# CADM1 – Cell adhesion molecule 1 in Homo sapiens [Q9BY67] (entries 1 to 261 of 522)

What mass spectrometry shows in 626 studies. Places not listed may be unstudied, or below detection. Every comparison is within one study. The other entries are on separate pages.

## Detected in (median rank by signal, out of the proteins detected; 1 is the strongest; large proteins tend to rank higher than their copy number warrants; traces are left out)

  retina: #170 of 4100 (2 studies, 110 to 220)
  COR-L24 cells: #320 of 8500 (1 study)
  neural retina: #130 of 810 (1 study)
  perirhinal cortex: #370 of 4900 (1 study)
  Flp-In T-REx 293 cells: #530 of 8300 (1 study)
  epiretinal membrane: #200 of 1200 (1 study)
  anterior lens capsule: #490 of 5500 (1 study)
  aqueous humor: #200 of 740 (6 studies, 150 to 260)
  cerebrospinal fluid: #210 of 750 (29 studies, middle half 160 to 280)
  urine: #250 of 1100 (11 studies, middle half 160 to 270)
  vitreous humor: #190 of 600 (4 studies, 140 to 260)
  entorhinal cortex: #550 of 4800 (1 study)
  temporal cortex: #570 of 4800 (2 studies, 570 to 580)
  pheochromocytoma cells: #520 of 3600 (1 study)
  glioma stem cells: #760 of 7000 (3 studies, 740 to 4000)
  lens: #290 of 880 (2 studies, 240 to 350)
  hippocampal graft (Homo sapiens with Mus musculus): #970 of 7600 (1 study)
  parietal cortex: #690 of 3700 (1 study)
  endometrial organoids: #380 of 1100 (1 study)
  cerebral cortex: #920 of 5500 (5 studies, 650 to 1300)
  premotor cortex: #770 of 3700 (1 study)
  iPSC-derived neurons: #1100 of 6900 (5 studies, 660 to 2400)
  inner limiting membrane: #340 of 670 (1 study)
  GAMG cells: #1100 of 7000 (2 studies, 650 to 1500)
  paraganglioma: #770 of 3500 (1 study)
  CA1 region of hippocampus: #970 of 5300 (1 study)
  iPSC-derived astrocytes (Homo sapiens with JC polyomavirus): #1200 of 7600 (1 study)
  QBI-293 cells: #1100 of 7000 (1 study)
  iPSC-derived retinal pigment epithelium: #1200 of 7600 (1 study)
  HEK293A cells: #900 of 4400 (1 study)
  RCC4 cells: #1100 of 6300 (1 study)
  cerebellum: #880 of 3700 (5 studies, 400 to 1000)
  hippocampus: #930 of 4100 (4 studies, 680 to 1700)
  prefrontal cortex: #1000 of 5000 (2 studies, 790 to 1300)
  motor cortex: #850 of 3000 (1 study)
  temporal lobe: #970 of 3800 (1 study)
  frontal cortex: #940 of 3500 (6 studies, 500 to 1900)
  TT cells: #1400 of 8100 (1 study)
  SaOS-2 cells: #1200 of 5400 (2 studies, 1100 to 1300)
  iPSC-derived cardiomyocytes: #1300 of 6000 (7 studies, 960 to 1900)
  medulloblastoma: #1500 of 7700 (2 studies, 1400 to 1500)
  medulloblastoma tumor: #1500 of 8300 (1 study)
  iPSC-derived midbrain dopaminergic neurons: #1400 of 6800 (2 studies, 850 to 1900)
  induced neurons: #1300 of 5900 (5 studies, 500 to 2300)
  amniotic fluid: #740 of 1800 (1 study)
  hESC-derived organoids: #1500 of 7200 (1 study)
  bronchoalveolar lavage fluid: #770 of 1900 (2 studies, 590 to 960)
  kidney organoids: #1100 of 3800 (2 studies, 790 to 1400)
  HepG2 cells: #1400 of 6400 (18 studies, middle half 1100 to 2000)
  olfactory bulb: #980 of 3000 (2 studies, 850 to 1100)
  white matter: #1200 of 4100 (2 studies, 740 to 1600)
  neuroblastoma cells: #880 of 2300 (2 studies, 430 to 1300)
  glioblastoma stem cells: #1000 of 2900 (2 studies, 830 to 1200)
  ARPE-19 cells: #1700 of 8300 (1 study)
  HK-2 cells (Homo sapiens with Severe acute respiratory syndrome coronavirus 2): #1200 of 4300 (1 study)
  astrocytes (Homo sapiens with Human immunodeficiency virus 1 with Severe acute respiratory syndrome coronavirus 2): #1400 of 5600 (1 study)
  amygdala: #780 of 1700 (1 study)
  SK-N-BE(2)-C cells: #1300 of 4700 (1 study)
  high-grade glioma: #1300 of 4600 (1 study)
  dentate gyrus: #1400 of 4900 (1 study)
  iPSC-derived neural cells: #1800 of 8300 (1 study)
  telencephalic organoids: #1500 of 5900 (1 study)
  neural stem cells: #1800 of 8400 (2 studies, 1500 to 2200)
  ovarian tumor: #1700 of 7300 (3 studies, 1600 to 4000)
  glioblastoma primary cells: #1100 of 3200 (1 study)
  BE(2)-C cells: #1500 of 5400 (2 studies, 1300 to 1700)
  stem cell-derived islets: #1400 of 4700 (1 study)
  brain organoids (Homo sapiens with Oropouche virus): #1500 of 5200 (1 study)
  iris: #1100 of 2800 (1 study)
  Caco-2 cells: #1500 of 5200 (3 studies, 1100 to 2800)
  Huh7 xenograft tumor (Homo sapiens with Mus musculus): #1400 of 4400 (1 study)
  Caco-2 cells (Homo sapiens with Severe acute respiratory syndrome coronavirus 2): #1500 of 4900 (3 studies, 1100 to 2400)
  occipital cortex: #1300 of 3800 (1 study)
  astrocytes (Homo sapiens with Severe acute respiratory syndrome coronavirus 2): #1600 of 5600 (1 study)
  293T cells (Homo sapiens with Severe acute respiratory syndrome coronavirus 2): #1900 of 7600 (1 study)
  iPSC-derived neuronal cells: #1900 of 7600 (1 study)
  HEK293 cells: #1800 of 6400 (41 studies, middle half 1200 to 2100)
  iPSC-derived cortical neurons: #1600 of 5500 (2 studies, 1100 to 2100)
  iPSC-derived dopaminergic neurons: #2100 of 8800 (1 study)
  frontal lobe: #1200 of 3000 (1 study)
  iPSC-derived cardiac cells: #1800 of 6800 (1 study)
  KYSE-270 cells: #2000 of 8300 (1 study)
  SU-DIPGXIII cells: #1200 of 2600 (1 study)
  Huh7 cells (Homo sapiens with Dengue virus): #970 of 1800 (1 study)
  cerebral organoids: #1800 of 6100 (7 studies, 1100 to 3700)
  stem cell-derived cardiomyocyte aggregates: #1500 of 4000 (1 study)
  Hs 578T cells: #1800 of 5800 (1 study)
  astrocytes: #1700 of 5600 (1 study)
  middle temporal gyrus: #1300 of 3200 (1 study)
  U251 cells: #1700 of 5400 (3 studies, 1700 to 4000)
  substantia nigra: #1600 of 4800 (3 studies, 960 to 2000)
  mammary xenograft tumor (Homo sapiens with Mus musculus): #2100 of 8100 (1 study)
  EOL-1 cells: #1800 of 5900 (1 study)
  brainstem organoids: #1300 of 3000 (1 study)
  placenta barrier model: #2000 of 7200 (1 study)
  T-REx-293 cells: #2000 of 7100 (2 studies, 1300 to 2700)
  DAOY cells: #1900 of 5900 (2 studies, 1600 to 2200)
  olfactory mucosa: #1400 of 3300 (1 study)
  neural progenitor cells: #1900 of 5700 (3 studies, 700 to 3500)
  LNCaP-abl cells: #1100 of 1900 (1 study)
  cortical organoids: #1700 of 4900 (3 studies, 1700 to 1800)
  SK-N-BE(2) cells: #2000 of 6600 (2 studies, 1900 to 2100)
  THP-1 macrophages: #1600 of 4300 (2 studies, 1200 to 2100)
  jejunal enteroids: #2000 of 6700 (1 study)
  ERα-CALUX cells: #1700 of 4700 (1 study)
  craniopharyngioma: #1500 of 3600 (1 study)
  hepatocyte-like cells: #1500 of 3300 (1 study)
  HEK293T cells: #1900 of 5700 (37 studies, middle half 1400 to 2600)
  lung tumor: #2100 of 6600 (3 studies, 1100 to 2900)
  brain: #1900 of 5100 (3 studies, 1300 to 2300)
  lentoid bodies: #2400 of 8700 (1 study)
  sensorimotor cortex: #1500 of 3200 (1 study)
  MM.1S cells: #2000 of 5900 (7 studies, 740 to 3000)
  293T cells: #1900 of 5400 (2 studies, 1900 to 2000)
  midbrain organoids: #2100 of 6300 (1 study)
  RPMI-8226 cells: #2100 of 6200 (2 studies, 2100 to 2200)
  pluripotent stem cell-derived neurons: #1700 of 4100 (1 study)
  SK-N-BE(2) cells (Homo sapiens with Human alphaherpesvirus 3): #2000 of 5600 (1 study)
  iPSC-derived cardioids: #1900 of 4600 (1 study)
  pancreatic islets: #2000 of 5200 (2 studies, 1500 to 2500)
  Merkel cell carcinoma xenograft tumor (Homo sapiens with Mus musculus): #2800 of 11000 (1 study)
  meningioma: #1300 of 2100 (1 study)
  thyroid: #1200 of 1900 (1 study)
  neural stem cell spheroids: #1400 of 2600 (1 study)
  MRC-5 cells (Homo sapiens with Simian adenovirus Y25 with Severe acute respiratory syndrome coronavirus 2): #2200 of 5900 (1 study)
  LPS141 cells: #2300 of 6600 (1 study)
  placental villi: #1600 of 3200 (1 study)
  786-O cells: #1300 of 2200 (1 study)
  kidney tubulointerstitium: #2300 of 6800 (1 study)
  heart: #1500 of 2800 (1 study)
  HEK293 Flp-In cells: #2600 of 8400 (1 study)
  D283 Med cells: #2800 of 9600 (1 study)
  lung: #2500 of 7300 (4 studies, 1700 to 5500)
  cardiac organoids: #2100 of 5200 (2 studies, 1300 to 2900)
  NB1 cells: #2700 of 8300 (2 studies, 2400 to 3000)
  dorsolateral prefrontal cortex: #1600 of 2800 (1 study)
  MOLM-13 cells: #2600 of 7600 (2 studies, 1700 to 3500)
  brainstem: #1900 of 4000 (1 study)
  Calu-3 cells: #2600 of 7400 (1 study)
  SNU-423 cells: #2500 of 6600 (1 study)
  WM239A cells: #2600 of 7200 (1 study)
  placental villi (Homo sapiens with Zika virus): #1800 of 3200 (1 study)
  OCI-AML3 cells: #2100 of 4300 (1 study)
  MRC-5 cells: #1900 of 3500 (3 studies, 750 to 2500)
  sperm: #2200 of 5000 (5 studies, 1600 to 4000)
  embryoid bodies: #2700 of 7200 (1 study)
  Calu-3 cells (Homo sapiens with Severe acute respiratory syndrome coronavirus 2): #2700 of 7400 (1 study)
  IMR-32 cells: #1800 of 3200 (1 study)
  ReN-derived astrocytes: #1500 of 2300 (1 study)
  SK-MEL-2 cells: #2600 of 6600 (1 study)
  pancreatic duct-like organoids: #2100 of 4200 (1 study)
  SH-SY5Y cells: #2800 of 7300 (12 studies, middle half 2200 to 3700)
  HT-1080 cells: #2900 of 8200 (3 studies, 2600 to 4000)
  ACHN cells: #1900 of 3400 (1 study)
  nasal mucosa: #2100 of 4000 (1 study)
  U2OS cells: #2600 of 6400 (15 studies, middle half 1700 to 3000)
  differentiated neural progenitor cells: #2500 of 5900 (1 study)
  meninges: #1600 of 2400 (1 study)
  SKM-1 cells: #2600 of 6000 (1 study)
  bile duct: #2300 of 4600 (1 study)
  proximal tubular epithelial cells: #2700 of 6400 (1 study)
  Huh7 cells (Homo sapiens with Severe acute respiratory syndrome coronavirus 2): #2900 of 7600 (1 study)
  PeTa cells: #2100 of 3700 (1 study)
  colon submucosa/wall: #1900 of 3000 (1 study)
  HepAD38 cells: #2300 of 4400 (1 study)
  H4 cells: #2500 of 5100 (1 study)
  NCH82 cells: #1800 of 2600 (1 study)
  SF188 cells: #1800 of 2800 (1 study)
  Ewing sarcoma cells: #3000 of 7300 (1 study)
  UPMM2 cells: #1900 of 3000 (1 study)
  DLD-1 cells: #3300 of 8900 (3 studies, 2400 to 4200)
  N/TERT-1 keratinocytes: #2900 of 6900 (1 study)
  A549 cells (Homo sapiens with Influenza A virus): #3300 of 8600 (3 studies, 3200 to 4800)
  diffuse intrinsic pontine glioma cells: #1800 of 2600 (1 study)
  breast: #3000 of 7300 (1 study)
  liver spheroids: #2700 of 5900 (1 study)
  colon organoids: #3100 of 7500 (1 study)
  Huh7 cells: #3200 of 7900 (6 studies, 2600 to 5500)
  induced hepatocytes: #2800 of 5900 (1 study)
  pancreatic stellate cells: #2400 of 4200 (1 study)
  kidney cortex: #2500 of 4600 (2 studies, 1800 to 3200)
  synovial membrane: #3100 of 7000 (1 study)
  iPSC-derived podocytes: #2200 of 3400 (1 study)
  metastatic pancreatic ductal adenocarcinoma tumor: #3100 of 7000 (1 study)
  retinal pigment epithelium: #3200 of 7100 (1 study)
  hepatocyte spheroids: #2200 of 3400 (2 studies, 2000 to 2500)
  A549 cells: #3100 of 6500 (18 studies, middle half 2300 to 3800)
  MelJuSo cells: #3200 of 6700 (1 study)
  A549 cells (Homo sapiens with Human adenovirus C serotype 5): #2900 of 5600 (1 study)
  SUM159PT cells: #3100 of 6400 (2 studies, 3000 to 3300)
  synovial fibroblasts: #3000 of 6000 (1 study)
  cardiac microtissue: #2200 of 3300 (1 study)
  skin: #2900 of 5300 (2 studies, 2300 to 3400)
  A549-ACE2 cells: #3000 of 5700 (3 studies, 2300 to 3700)
  SNU-387 cells: #3100 of 6300 (2 studies, 2100 to 4200)
  OPM-2 cells: #3600 of 8100 (1 study)
  A549 cells (Homo sapiens with Simian adenovirus Y25 with Severe acute respiratory syndrome coronavirus 2): #3200 of 6400 (1 study)
  H441 cells: #3500 of 7700 (2 studies, 2700 to 4300)
  A549-ACE2 cells (Homo sapiens with Severe acute respiratory syndrome coronavirus 2): #3000 of 5700 (3 studies, 2200 to 3800)
  pancreatic neuroendocrine neoplasm: #3300 of 7000 (1 study)
  kidney: #2700 of 4500 (3 studies, 1800 to 3400)
  osteosarcoma cells: #3400 of 7100 (1 study)
  valve interstitial cells: #3500 of 7600 (1 study)
  VCaP cells: #3400 of 7100 (1 study)
  HEK293T cells (Homo sapiens with Severe acute respiratory syndrome coronavirus 2): #3000 of 5200 (1 study)
  A549-ACE2 cells (Homo sapiens with Severe acute respiratory syndrome-related coronavirus): #3100 of 5700 (1 study)
  right atrial appendage: #2600 of 3900 (1 study)
  gastric cancer cell lines: #3600 of 7500 (1 study)
  T2 cells: #2900 of 4700 (1 study)
  A-498 cells: #3600 of 7400 (1 study)
  TIG-3 cells: #3400 of 6700 (1 study)
  iPSC-derived astrocytes: #3500 of 6800 (4 studies, 450 to 4000)
  interventricular septum: #3100 of 5400 (1 study)
  glioblastoma cells: #3600 of 7200 (3 studies, 2800 to 3800)
  SK-OV-3 cells: #2900 of 4900 (1 study)
  SW480 cells: #3600 of 7400 (4 studies, 2100 to 4800)
  pancreas: #3300 of 6200 (1 study)
  HK-2 cells: #2900 of 4600 (2 studies, 2700 to 3100)
  enteroids: #3400 of 6300 (1 study)
  iPSC-derived microglia: #3500 of 6700 (2 studies, 3300 to 3700)
  thyroid gland: #2800 of 4100 (2 studies, 2700 to 2800)
  NCI-H2030 cells: #3100 of 5000 (1 study)
  A375 cells: #3400 of 6200 (5 studies, 1900 to 5800)
  Flp-In 293 cells: #3800 of 7700 (1 study)
  embryonic stem cells: #4200 of 9000 (3 studies, 4100 to 5600)
  breast tumor: #3600 of 6700 (1 study)
  OVCAR-3 cells: #4100 of 8700 (2 studies, 3300 to 4800)
  A549 cells (Homo sapiens with Influenza B virus): #3200 of 5300 (1 study)
  DU145 cells: #3500 of 6200 (2 studies, 3400 to 3500)
  choroid plexus organoids: #3500 of 6300 (1 study)
  left ventricle: #3500 of 6200 (3 studies, 2700 to 4600)
  prostate cancer organoids: #3700 of 7100 (1 study)
  MCF7 cells: #3600 of 6600 (5 studies, 2000 to 5500)
  liver: #3100 of 4900 (11 studies, middle half 2600 to 3300)
  colon mucosa: #3100 of 4900 (1 study)
  NT2-D1 cells: #3200 of 5000 (1 study)
  NCI-H1568 cells: #3800 of 7200 (1 study)
  OVSAHO cells: #3200 of 5000 (1 study)
  trophoblast stem cells: #3300 of 5200 (2 studies, 3000 to 3600)
  RD cells: #4000 of 7700 (2 studies, 2800 to 5300)
  bone marrow mesenchymal stem cells: #3900 of 7100 (1 study)
  MV4-11 cells: #3400 of 5600 (2 studies, 2600 to 4300)
  tumor: #3700 of 6200 (1 study)
  KURAMOCHI cells: #3400 of 5100 (1 study)
  osteoblasts: #4000 of 7100 (1 study)
  iPSC-derived myoblasts: #3600 of 5700 (1 study)
  thoracic aorta: #3900 of 6800 (1 study)
  T47D cells: #3600 of 5900 (3 studies, 2100 to 4500)
  Jurkat cells: #4300 of 8300 (2 studies, 3300 to 5300)
  germinal vesicle oocytes: #3700 of 6000 (1 study)
  LP-1 cells: #4300 of 8100 (1 study)
  pancreatic tumor: #4300 of 8200 (2 studies, 4000 to 4700)
  granulosa cells: #3700 of 5700 (1 study)
  A549-hACE2 cells (Homo sapiens with Severe acute respiratory syndrome coronavirus 2): #4000 of 6700 (1 study)
  PANC-1 cells: #4500 of 8600 (1 study)
  A549-hACE2 cells: #4000 of 6700 (1 study)
  right atrium: #3600 of 5200 (2 studies, 3400 to 3700)
  MCF7 and T47D cells: #4200 of 7400 (1 study)
  SK-MEL-28 cells: #5100 of 11000 (1 study)
  dermal fibroblasts: #3700 of 5700 (1 study)
  NCI-H660 cells: #4900 of 9500 (1 study)